E3 ubiquitin-protein ligase KCMF1 (Kcmf1) in Rattus norvegicus

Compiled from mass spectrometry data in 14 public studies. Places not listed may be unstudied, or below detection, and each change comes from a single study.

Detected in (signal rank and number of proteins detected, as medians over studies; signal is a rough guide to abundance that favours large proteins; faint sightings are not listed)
* PC12 cells; no. 2300 of 3900 (1 study)
* spermatocytes; no. 2400 of 4300 (1 study)
* INS-1 cells; no. 2700 of 5000 (1 study)
* spermatids; no. 2500 of 4200 (1 study)
* NR8383 cells; no. 3100 of 6000 (1 study)
* right ventricle; no. 3000 of 5300 (1 study)
* left ventricle; no. 3100 of 5400 (1 study)
* hippocampus; no. 4200 of 8500 (2 studies, 4100 to 4300)
* INS-1E cells; no. 4600 of 10000 (1 study)
* neurointermediate lobe of pituitary; no. 3800 of 6800 (1 study)
* left atrium; no. 3600 of 5600 (1 study)
* right atrium; no. 3600 of 5700 (1 study)
* frontal cortex; no. 3300 of 4800 (1 study)
* bone marrow mesenchymal stromal cells; no. 4500 of 7300 (1 study)
* spinal cord; no. 4400 of 7100 (1 study)
* heart; no. 4600 of 6700 (1 study)

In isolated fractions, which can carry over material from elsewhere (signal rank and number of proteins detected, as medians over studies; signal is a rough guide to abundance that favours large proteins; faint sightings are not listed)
* INS-1E cells, cytoplasm; no. 1800 of 6800 (1 study)

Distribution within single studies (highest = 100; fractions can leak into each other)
* fractions of INS-1E cells: cytoplasm 100, whole 25, nucleus 5, membranes 2

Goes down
* rat RCS chondrosarcoma cells | Torin1 vs untreated, wild type | 1.6-fold (n=4)

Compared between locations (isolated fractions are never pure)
* Rattus norvegicus INS-1E cells | cytoplasm vs total lysate | 3.1-fold higher (n=3)
* Rattus norvegicus INS-1E cells | membrane fraction vs total lysate | 14-fold lower (n=3)
* Rattus norvegicus INS-1E cells | nucleus vs total lysate | 5.1-fold lower (n=3)